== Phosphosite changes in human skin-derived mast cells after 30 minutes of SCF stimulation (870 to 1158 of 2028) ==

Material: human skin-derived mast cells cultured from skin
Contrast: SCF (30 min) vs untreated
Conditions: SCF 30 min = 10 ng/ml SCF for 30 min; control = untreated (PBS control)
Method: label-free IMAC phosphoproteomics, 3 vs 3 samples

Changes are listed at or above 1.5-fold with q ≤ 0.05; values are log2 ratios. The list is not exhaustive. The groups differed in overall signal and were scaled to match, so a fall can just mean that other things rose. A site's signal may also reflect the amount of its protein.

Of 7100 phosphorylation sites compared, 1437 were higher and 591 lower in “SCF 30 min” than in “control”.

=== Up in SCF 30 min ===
symbol	site	accession	description	log2 ratio	same direction in
NELFE	S115	P18615	Negative elongation factor E	+2.3	3/3
CHAMP1	S432	Q96JM3	Chromosome alignment-maintaining phosphoprotein 1	+2.3	3/3
ARHGEF11	T1462	O15085	Rho guanine nucleotide exchange factor 11	+2.3	3/3
EPS15L1	S229	Q9UBC2	Epidermal growth factor receptor substrate 15-like 1	+2.3	3/3
ARFGEF2	S277	Q9Y6D5	Brefeldin A-inhibited guanine nucleotide-exchange protein 2	+2.3	3/3
MARCKS	S101	P29966	Myristoylated alanine-rich C-kinase substrate	+2.2	3/3
NOTCH2	S1778	Q04721	Neurogenic locus notch homolog protein 2	+2.2	3/3
BCL7C	S156	Q8WUZ0	B-cell CLL/lymphoma 7 protein family member C	+2.2	3/3
TNS1	S1024	Q9HBL0	Tensin-1	+2.2	3/3
AHNAK2	S4477	Q8IVF2	Protein AHNAK2	+2.2	3/3
TNIK	S560	Q9UKE5	TRAF2 and NCK-interacting protein kinase	+2.2	3/3
DMXL1	S1908	Q9Y485	DmX-like protein 1	+2.2	3/3
ZC3HAV1	S378	Q7Z2W4	Zinc finger CCCH-type antiviral protein 1	+2.2	3/3
PHKA2	S1044	P46019	Phosphorylase b kinase regulatory subunit alpha, liver isoform	+2.2	3/3
PLEKHF2	S16	Q9H8W4	Pleckstrin homology domain-containing family F member 2	+2.2	3/3
NFKB1	S907	P19838	Nuclear factor NF-kappa-B p105 subunit	+2.2	3/3
ZMYND8	S547	Q9ULU4	Protein kinase C-binding protein 1	+2.2	3/3
ZC3H14	S665	Q6PJT7	Zinc finger CCCH domain-containing protein 14	+2.2	2/2
SRSF6	S265	Q13247	Serine/arginine-rich splicing factor 6	+2.2	3/3
HS1BP3	S194	Q53T59	HCLS1-binding protein 3	+2.2	3/3
TNRC6B	S1832	Q9UPQ9	Trinucleotide repeat-containing gene 6B protein	+2.2	3/3
WASF2	S293	Q9Y6W5	Actin-binding protein WASF2	+2.2	3/3
PI4K2A	S5	Q9BTU6	Phosphatidylinositol 4-kinase type 2-alpha	+2.2	3/3
DOCK5	S1834	Q9H7D0	Dedicator of cytokinesis protein 5	+2.2	3/3
POLR1F	S316	Q3B726	DNA-directed RNA polymerase I subunit RPA43	+2.2	3/3
AHNAK	S1068	Q09666	Neuroblast differentiation-associated protein AHNAK	+2.2	3/3
PAXX	S148	Q9BUH6	Protein PAXX	+2.2	3/3
SIGLEC8	S421	Q9NYZ4	Sialic acid-binding Ig-like lectin 8	+2.2	3/3
DENND4C	S973	Q5VZ89	DENN domain-containing protein 4C	+2.2	3/3
DBNL	S269	Q9UJU6	Drebrin-like protein	+2.2	3/3
PHF3	S1133	Q92576	PHD finger protein 3	+2.2	2/2
TAF3	T433	Q5VWG9	Transcription initiation factor TFIID subunit 3	+2.2	2/2
DOK1	S269	Q99704	Docking protein 1	+2.2	3/3
MAP3K3	S166	Q99759	Mitogen-activated protein kinase kinase kinase 3	+2.1	3/3
AHNAK2	S260	Q8IVF2	Protein AHNAK2	+2.1	3/3
PWWP2B	S206	Q6NUJ5	PWWP domain-containing protein 2B	+2.1	2/2
DDX42	S635	A0A0A0MSJ0	ATP-dependent RNA helicase DDX42	+2.1	3/3
TPD52L2	S12	O43399	Tumor protein D54	+2.1	3/3
EPS15	T777	P42566	Epidermal growth factor receptor substrate 15	+2.1	3/3
MARCKS	S118	P29966	Myristoylated alanine-rich C-kinase substrate	+2.1	3/3
ZMYM4	S1181	Q5VZL5	Zinc finger MYM-type protein 4	+2.1	3/3
OSBPL8	S65	Q9BZF1	Oxysterol-binding protein-related protein 8	+2.1	3/3
CTTN	S405	Q14247	Src substrate cortactin	+2.1	3/3
PRDX6	T177	P30041	Peroxiredoxin-6	+2.1	3/3
NECAP2	T182	Q9NVZ3	Adaptin ear-binding coat-associated protein 2	+2.1	2/2
SYTL3	T157	Q4VX76	Synaptotagmin-like protein 3	+2.1	3/3
NUP98	S612	P52948	Nuclear pore complex protein Nup98-Nup96	+2.1	2/2
PLEKHA2	S194	Q9HB19	Pleckstrin homology domain-containing family A member 2	+2.1	3/3
LRRFIP1	S618	Q32MZ4	Leucine-rich repeat flightless-interacting protein 1	+2.1	3/3
SCAMP3	S85	O14828	Secretory carrier-associated membrane protein 3	+2.1	3/3
BAD	S134	Q92934	Bcl2-associated agonist of cell death	+2.1	3/3
TNS1	S1296	Q9HBL0	Tensin-1	+2.1	2/2
ZCCHC8	S658	Q6NZY4	Zinc finger CCHC domain-containing protein 8	+2.1	3/3
PNPO	S241	Q9NVS9	Pyridoxine-5'-phosphate oxidase	+2.0	3/3
NIBAN2	S692	Q96TA1	Protein Niban 2	+2.0	3/3
ULK1	S623	O75385	Serine/threonine-protein kinase ULK1	+2.0	2/2
EPB41L1	S441	Q9H4G0	Band 4.1-like protein 1	+2.0	3/3
PAK1	S204	Q13153	Serine/threonine-protein kinase PAK 1	+2.0	3/3
SPEN	S1268	Q96T58	Msx2-interacting protein	+2.0	3/3
CASS4	S249	Q9NQ75	Cas scaffolding protein family member 4	+2.0	3/3
CLEC16A	S980	Q2KHT3	Protein CLEC16A	+2.0	3/3
ACIN1	S863	Q9UKV3	Apoptotic chromatin condensation inducer in the nucleus	+2.0	3/3
TACC3	S71	Q9Y6A5	Transforming acidic coiled-coil-containing protein 3	+2.0	3/3
MED26	S283	O95402	Mediator of RNA polymerase II transcription subunit 26	+2.0	2/2
HCFC1	S598	P51610	Host cell factor 1	+2.0	3/3
MLPH	S337	Q9BV36	Melanophilin	+2.0	3/3
FAM21C	S498	J3KP36	WASH complex subunit FAM21C	+2.0	2/2
DOCK2	S1685	Q92608	Dedicator of cytokinesis protein 2	+2.0	3/3
MYO9B	S1253	Q13459	Unconventional myosin-IXb	+2.0	3/3
BBX	S159	Q8WY36	HMG box transcription factor BBX	+2.0	3/3
CXXC1	S224	Q9P0U4	CXXC-type zinc finger protein 1	+2.0	3/3
IRF2BPL	S69	Q9H1B7	Probable E3 ubiquitin-protein ligase IRF2BPL	+2.0	3/3
CIC	S2306	Q96RK0	Protein capicua homolog	+2.0	3/3
PRKCD	S304	Q05655	Protein kinase C delta type	+2.0	2/2
LRCH1	S536	Q9Y2L9	Leucine-rich repeat and calponin homology domain-containing protein 1	+2.0	3/3
ARL6IP6	S80	Q8N6S5	ADP-ribosylation factor-like protein 6-interacting protein 6	+2.0	3/3
RFX5	S347	P48382	DNA-binding protein RFX5	+2.0	3/3
PALM2AKAP2	S624	Q9Y2D5	PALM2-AKAP2 fusion protein	+2.0	3/3
USP15	S229	Q9Y4E8	Ubiquitin carboxyl-terminal hydrolase 15	+2.0	3/3
SIPA1L1	S288	O43166	Signal-induced proliferation-associated 1-like protein 1	+2.0	3/3
PAK2	S197	Q13177	Serine/threonine-protein kinase PAK 2	+2.0	3/3
TBC1D5	S554	Q92609	TBC1 domain family member 5	+2.0	3/3
PATL1	T194	Q86TB9	Protein PAT1 homolog 1	+1.9	3/3
AHNAK	T218	Q09666	Neuroblast differentiation-associated protein AHNAK	+1.9	3/3
STX7	S131	O15400	Syntaxin-7	+1.9	3/3
PPP1R18	S368	Q6NYC8	Phostensin	+1.9	3/3
GBF1	S1774	Q92538	Golgi-specific brefeldin A-resistance guanine nucleotide exchange factor 1	+1.9	3/3
PLCB3	S537	Q01970	1-phosphatidylinositol 4,5-bisphosphate phosphodiesterase beta-3	+1.9	3/3
TNFRSF14	S240	Q92956	Tumor necrosis factor receptor superfamily member 14	+1.9	3/3
RAB37	S19	Q96AX2	Ras-related protein Rab-37	+1.9	3/3
ACIN1	S208	Q9UKV3	Apoptotic chromatin condensation inducer in the nucleus	+1.9	3/3
NUFIP2	S629	Q7Z417	FMR1-interacting protein NUFIP2	+1.9	3/3
KMT2A	S3036	Q03164	Histone-lysine N-methyltransferase 2A	+1.9	3/3
MAPRE1	S155	Q15691	Microtubule-associated protein RP/EB family member 1	+1.9	3/3
PNN	S66	Q9H307	Pinin	+1.9	3/3
NFIA	S319	Q12857	Nuclear factor 1 A-type	+1.9	3/3

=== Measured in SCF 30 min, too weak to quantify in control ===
gene name	residue	protein id	description	replicates detected
SYNRG	S580	Q9UMZ2	Synergin gamma	3/3
SAE1	S185	Q9UBE0	SUMO-activating enzyme subunit 1	3/3
HYCC2	S508	Q8IXS8	Hyccin 2	3/3
EHMT2	S246	Q96KQ7	Histone-lysine N-methyltransferase EHMT2	3/3
NIBAN1	S641	Q9BZQ8	Protein Niban 1	3/3
DMD	S3490	P11532	Dystrophin	3/3
TSC2	S1371	P49815	Tuberin	3/3
CTR9	Y881	Q6PD62	RNA polymerase-associated protein CTR9 homolog	3/3
ZBP1	S309	Q9H171	Z-DNA-binding protein 1	3/3
PCF11	S645	O94913	Pre-mRNA cleavage complex 2 protein Pcf11	3/3
CASP10	T198	Q92851	Caspase-10	3/3
GATAD2B	S338	Q8WXI9	Transcriptional repressor p66-beta	3/3
PDPK1	S36	O15530	Putative 3-phosphoinositide-dependent protein kinase 2	3/3
HPS4	T623	Q9NQG7	BLOC-3 complex member HPS4	3/3
STMN1	S16	P16949	Stathmin	3/3
ITPKB	S204	P27987	Inositol-trisphosphate 3-kinase B	3/3
TCOF1	S107	Q13428	Treacle protein	3/3
EMSY	S1130	Q7Z589	BRCA2-interacting transcriptional repressor EMSY	3/3
TAOK2	S777	Q9UL54	Serine/threonine-protein kinase TAO2	3/3
DLC1	S642	Q96QB1	Rho GTPase-activating protein 7	3/3
MAPKAP1	S319	Q9BPZ7	Target of rapamycin complex 2 subunit MAPKAP1	3/3
SRRM2	S759 and/or S761 and/or S764	Q9UQ35	Serine/arginine repetitive matrix protein 2	3/3
RAP2C	Y166	Q9Y3L5	Ras-related protein Rap-2c	3/3
IMMT	S193	Q16891	MICOS complex subunit MIC60	3/3
SPAG7	S219	O75391	Sperm-associated antigen 7	3/3
STIM2	S700	Q9P246	Stromal interaction molecule 2	3/3
ARHGEF18	T1345	Q6ZSZ5	Rho guanine nucleotide exchange factor 18	3/3
CD300A	S260	Q9UGN4	CMRF35-like molecule 8	3/3
SLAIN2	S88	Q9P270	SLAIN motif-containing protein 2	3/3
DNMT1	S143	P26358	DNA (cytosine-5)-methyltransferase 1	3/3
RCSD1	S268	Q6JBY9	CapZ-interacting protein	3/3
HDGF	S107	P51858	Hepatoma-derived growth factor	3/3
MAP7D1	T47	Q3KQU3	MAP7 domain-containing protein 1	3/3
LIMK1	S210	P53667	LIM domain kinase 1	3/3
ARHGEF40	S214	Q8TER5	Rho guanine nucleotide exchange factor 40	3/3
SRSF5	S248	Q13243	Serine/arginine-rich splicing factor 5	3/3
TCF12	S386	Q99081	Transcription factor 12	3/3
GCSAML	S106	Q5JQS6	Germinal center-associated signaling and motility-like protein	3/3
SEMA4D	S857	Q92854	Semaphorin-4D	3/3
RAB44	T475	Q7Z6P3	Ras-related protein Rab-44	3/3
IER2	S183	Q9BTL4	Immediate early response gene 2 protein	3/3
CMTM6	S8	Q9NX76	CKLF-like MARVEL transmembrane domain-containing protein 6	3/3
AFF1	S206	P51825	AF4/FMR2 family member 1	3/3
AHNAK2	S4894	Q8IVF2	Protein AHNAK2	3/3
CTBP2	S365	P56545	C-terminal-binding protein 2	3/3
CIC	S459	Q96RK0	Protein capicua homolog	3/3
TRAFD1	S487	O14545	TRAF-type zinc finger domain-containing protein 1	3/3
FCHSD2	S644	O94868	F-BAR and double SH3 domains protein 2	3/3
EML4	S94	Q9HC35	Echinoderm microtubule-associated protein-like 4	3/3
RFTN1	S521	Q14699	Raftlin	3/3
CIZ1	S198	Q9ULV3	Cip1-interacting zinc finger protein	3/3
ZYX	S143	Q15942	Zyxin	3/3
BLTP1	S3653	Q2LD37	Bridge-like lipid transfer protein family member 1	3/3
MAP4K1	S407	Q92918	Mitogen-activated protein kinase kinase kinase kinase 1	3/3
NDEL1	S215	Q9GZM8	Nuclear distribution protein nudE-like 1	3/3
CD22	Y842	P20273	B-cell receptor CD22	3/3
AHNAK2	S5741	Q8IVF2	Protein AHNAK2	3/3
ZDHHC5	S585	Q9C0B5	Palmitoyltransferase ZDHHC5	3/3
TBC1D15	S70	Q8TC07	TBC1 domain family member 15	3/3
NHSL1	S1233	Q5SYE7	NHS-like protein 1	3/3
THOC5	T328	Q13769	THO complex subunit 5	3/3
AHCTF1	S1232	Q8WYP5	Protein ELYS	3/3
WNK1	S2372	Q9H4A3	Serine/threonine-protein kinase WNK1	3/3
AHCTF1	S2212	Q8WYP5	Protein ELYS	3/3
ANKRD17	T12	O75179	Ankyrin repeat domain-containing protein 17	3/3
ZNF652	S88	Q9Y2D9	Zinc finger protein 652	3/3
BAD	S99	Q92934	Bcl2-associated agonist of cell death	3/3
DOCK7	S439	Q96N67	Dedicator of cytokinesis protein 7	3/3
FTSJ1	S271	Q9UET6	Putative tRNA (cytidine(32)/guanosine(34)-2'-O)-methyltransferase	3/3
DNMT1	S141	P26358	DNA (cytosine-5)-methyltransferase 1	3/3
HERC2	S1588	O95714	E3 ubiquitin-protein ligase HERC2	3/3
FOXP1	S625	Q9H334	Forkhead box protein P1	3/3
PALLD	S641	Q8WX93	Palladin	3/3
ABCC4	S655	O15439	ATP-binding cassette sub-family C member 4	3/3
KRCC1	S183	Q9NPI7	Lysine-rich coiled-coil protein 1	3/3
PHACTR4	S342	Q8IZ21	Phosphatase and actin regulator 4	3/3
DMXL2	S1404	Q8TDJ6	DmX-like protein 2	3/3
RING1	S254	Q06587	E3 ubiquitin-protein ligase RING1	3/3
PPP1R12C	S407	Q9BZL4	Protein phosphatase 1 regulatory subunit 12C	3/3
CRK	S125	P46108	Adapter molecule crk	3/3
IRAK1	S131	P51617	Interleukin-1 receptor-associated kinase 1	3/3
SPECC1	S131	Q5M775	Cytospin-B	3/3
IER2	S126	Q9BTL4	Immediate early response gene 2 protein	3/3
KLC1	S521	Q07866	Kinesin light chain 1	3/3
NUP93	S80	Q8N1F7	Nuclear pore complex protein Nup93	3/3
SOS1	S1210	Q07889	Son of sevenless homolog 1	3/3
TNS1	S1040	Q9HBL0	Tensin-1	3/3
PHF3	S680	Q92576	PHD finger protein 3	3/3
LPXN	S81	O60711	Leupaxin	3/3
RPS6KC1	S560	Q96S38	Ribosomal protein S6 kinase delta-1	3/3
GAB2	S425	Q9UQC2	GRB2-associated-binding protein 2	3/3
EPB41L2	S798	O43491	Band 4.1-like protein 2	3/3
THUMPD1	S119	Q9NXG2	THUMP domain-containing protein 1	3/3
PDLIM2	S137	Q96JY6	PDZ and LIM domain protein 2	3/3
GGA2	S177	Q9UJY4	ADP-ribosylation factor-binding protein GGA2	3/3
PEAK3	S47	Q6ZS72	Protein PEAK3	3/3

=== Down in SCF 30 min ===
gene	residue	accession	name	log2 ratio	same direction in
SPTAN1	S1217	Q13813	Spectrin alpha chain, non-erythrocytic 1	-1.2	2/2
ATXN2	S784	Q99700	Ataxin-2	-1.2	3/3
DSTN	S3	P60981	Destrin	-1.2	3/3
CC2D1B	S209	Q5T0F9	Coiled-coil and C2 domain-containing protein 1B	-1.2	2/2
CREB1	S128	P16220	Cyclic AMP-responsive element-binding protein 1	-1.2	3/3
TP53BP1	S1362	Q12888	TP53-binding protein 1	-1.2	3/3
VCPIP1	S747	Q96JH7	Deubiquitinating protein VCPIP1	-1.2	2/2
SYNJ1	T1220	O43426	Synaptojanin-1	-1.2	3/3
ARFGEF1	S1566	Q9Y6D6	Brefeldin A-inhibited guanine nucleotide-exchange protein 1	-1.2	2/2
NUP160	S1157	Q12769	Nuclear pore complex protein Nup160	-1.2	3/3
LSM14A	S216	Q8ND56	Protein LSM14 homolog A	-1.2	3/3
ARHGDIA	S47	P52565	Rho GDP-dissociation inhibitor 1	-1.2	3/3
FBXO42	S429	Q6P3S6	F-box only protein 42	-1.2	2/2
ZNF687	S374	Q8N1G0	Zinc finger protein 687	-1.2	2/2
LARP1	T526	Q6PKG0	La-related protein 1	-1.2	3/3
ZCCHC11	S49	E9PKY2	Terminal uridylyltransferase 4	-1.2	3/3
SLC16A7	S448	O60669	Monocarboxylate transporter 2	-1.2	3/3
LASP1	S146	Q14847	LIM and SH3 domain protein 1	-1.2	3/3
CHD8	S2519	Q9HCK8	Chromodomain-helicase-DNA-binding protein 8	-1.2	3/3
TCEAL4	S102	Q96EI5	Transcription elongation factor A protein-like 4	-1.2	2/2
CERT1	S125	Q9Y5P4	Ceramide transfer protein	-1.2	3/3
LIMD1	S272	Q9UGP4	LIM domain-containing protein 1	-1.2	2/2
BAZ1B	S1468	Q9UIG0	Tyrosine-protein kinase BAZ1B	-1.2	3/3
C10orf128	S61	Q5T290	Transmembrane protein 273	-1.2	3/3
ARHGAP25	S545	P42331	Rho GTPase-activating protein 25	-1.2	3/3
SCAF11	S687	Q99590	Protein SCAF11	-1.2	2/2
RANBP3	S333	Q9H6Z4	Ran-binding protein 3	-1.2	3/3
PBRM1	S934	Q86U86	Protein polybromo-1	-1.1	3/3
RB1CC1	S647	Q8TDY2	RB1-inducible coiled-coil protein 1	-1.1	2/2
EPB41L1	T686	Q9H4G0	Band 4.1-like protein 1	-1.1	3/3
SCAF11	S796	Q99590	Protein SCAF11	-1.1	3/3
MAP7	S365	Q14244	Ensconsin	-1.1	3/3
NAB2	S171	Q15742	NGFI-A-binding protein 2	-1.1	2/2
H2AX	S140	P16104	Histone H2AX	-1.1	3/3
MARK2	S456	Q7KZI7	Serine/threonine-protein kinase MARK2	-1.1	3/3
RAPGEF2	S1120	Q9Y4G8	Rap guanine nucleotide exchange factor 2	-1.1	3/3
CBR1	S151	P16152	Carbonyl reductase [NADPH] 1	-1.1	2/2
PRRC2C	T2673	Q9Y520	Protein PRRC2C	-1.1	3/3
BBX	S844	Q8WY36	HMG box transcription factor BBX	-1.1	3/3
KIF13B	S1410	Q9NQT8	Kinesin-like protein KIF13B	-1.1	3/3
FBXW10	S964	Q5XX13	F-box/WD repeat-containing protein 10	-1.1	2/2
CCDC88B	T1471	A6NC98	Coiled-coil domain-containing protein 88B	-1.1	3/3
PI4K2A	S47	Q9BTU6	Phosphatidylinositol 4-kinase type 2-alpha	-1.1	3/3
PPP1R3D	S74	O95685	Protein phosphatase 1 regulatory subunit 3D	-1.1	2/2
PRPF40A	S885	O75400	Pre-mRNA-processing factor 40 homolog A	-1.1	3/3
ARFGEF2	S1511	Q9Y6D5	Brefeldin A-inhibited guanine nucleotide-exchange protein 2	-1.1	3/3
EP400	S1732	Q96L91	E1A-binding protein p400	-1.1	3/3
ZMYM3	T817	Q14202	Zinc finger MYM-type protein 3	-1.1	2/2
CD44	T726	P16070	CD44 antigen	-1.1	3/3
CXXC1	S6	Q9P0U4	CXXC-type zinc finger protein 1	-1.1	3/3
SELPLG	T393	Q14242	P-selectin glycoprotein ligand 1	-1.1	3/3
TBC1D10B	S678	Q4KMP7	TBC1 domain family member 10B	-1.1	3/3
ZDHHC5	S554	Q9C0B5	Palmitoyltransferase ZDHHC5	-1.1	2/2
SLC16A3	S436	O15427	Monocarboxylate transporter 4	-1.1	3/3
ROCK1	S1341	Q13464	Rho-associated protein kinase 1	-1.1	3/3
ZC3H7B	S399	Q9UGR2	Zinc finger CCCH domain-containing protein 7B	-1.1	3/3
PTPN22	S550	Q9Y2R2	Protein-tyrosine-phosphatase	-1.1	2/2
PEX14	S275	O75381	Peroxisomal membrane protein PEX14	-1.1	3/3
ITPKB	S447	P27987	Inositol-trisphosphate 3-kinase B	-1.1	3/3
PHC3	S231	E7EX82	Polyhomeotic-like protein 3	-1.1	3/3
SRCAP	S2757	A0A0A0MS59	Helicase SRCAP	-1.1	3/3
ZNF318	S2101	Q5VUA4	Zinc finger protein 318	-1.1	3/3
ESYT2	S739	A0FGR8	Extended synaptotagmin-2	-1.1	3/3
EEFSEC	T545	P57772	Selenocysteine-specific elongation factor	-1.1	3/3
FAM53C	S299	Q9NYF3	Protein FAM53C	-1.1	2/2
CASS4	S390	Q9NQ75	Cas scaffolding protein family member 4	-1.1	2/2
RB1CC1	S257	Q8TDY2	RB1-inducible coiled-coil protein 1	-1.1	2/2
SENP6	S352	Q9GZR1	Sentrin-specific protease 6	-1.1	3/3
LCP2	S298	Q13094	Lymphocyte cytosolic protein 2	-1.1	3/3
SEPT7	T406	E7ES33	Septin-7	-1.0	2/2
TPM4	S179	P67936	Tropomyosin alpha-4 chain	-1.0	3/3
NFATC2	S217	Q13469	Nuclear factor of activated T-cells, cytoplasmic 2	-1.0	2/2
AKAP13	S1929	Q12802	A-kinase anchor protein 13	-1.0	3/3
CIAPIN1	S183	Q6FI81	Anamorsin	-1.0	2/2
ETV6	S271	P41212	Transcription factor ETV6	-1.0	3/3
LYST	S2152	Q99698	Lysosomal-trafficking regulator	-1.0	3/3
SH3BP5L	S350	Q7L8J4	SH3 domain-binding protein 5-like	-1.0	3/3
AKAP5	S178	P24588	A-kinase anchor protein 5	-1.0	3/3
RPL13	S139	P26373	Large ribosomal subunit protein eL13	-1.0	2/2
ZBTB4	T983	Q9P1Z0	Zinc finger and BTB domain-containing protein 4	-1.0	3/3
LEMD2	S138 and/or S139	Q8NC56	LEM domain-containing protein 2	-1.0	3/3
PLEC	T4030	Q15149	Plectin	-1.0	3/3
USP1	S655	O94782	Ubiquitin carboxyl-terminal hydrolase 1	-1.0	3/3
SYTL3	S231	Q4VX76	Synaptotagmin-like protein 3	-1.0	3/3
LARP4B	S601	Q92615	La-related protein 4B	-1.0	2/2
YEATS2	S465	Q9ULM3	YEATS domain-containing protein 2	-1.0	3/3
GLCCI1	S79	Q86VQ1	Glucocorticoid-induced transcript 1 protein	-1.0	3/3
IFT81	S176	Q8WYA0	Intraflagellar transport protein 81 homolog	-1.0	3/3
SYMPK	S1259	Q92797	Symplekin	-1.0	3/3
ATXN1	S406	P54253	Ataxin-1	-1.0	3/3
GAPDH	S151	P04406	Glyceraldehyde-3-phosphate dehydrogenase	-1.0	3/3
SYMPK	S1243	Q92797	Symplekin	-1.0	3/3
CRTC3	S329	Q6UUV7	CREB-regulated transcription coactivator 3	-1.0	3/3
GAPDH	S210	P04406	Glyceraldehyde-3-phosphate dehydrogenase	-1.0	3/3
FBRS	S281	Q9HAH7	Probable fibrosin-1	-1.0	3/3
GATA2	S192	P23769	Endothelial transcription factor GATA-2	-1.0	3/3
PRKCB	T642	P05771	Protein kinase C beta type	-1.0	2/2